Title: Neuromodulin (GAP43), Macaca fascicularis [Q95K78]

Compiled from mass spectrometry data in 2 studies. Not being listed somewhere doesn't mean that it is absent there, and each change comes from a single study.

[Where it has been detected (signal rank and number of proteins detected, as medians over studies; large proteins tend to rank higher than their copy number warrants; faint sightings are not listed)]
• cerebral cortex; no. 43 of 5300 (1 study)
• spinal cord; no. 320 of 5200 (1 study)

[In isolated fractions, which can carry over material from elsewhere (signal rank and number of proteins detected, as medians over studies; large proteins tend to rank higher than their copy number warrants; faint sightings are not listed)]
• cerebral cortex, synaptosomes; no. 490 of 7900 (1 study)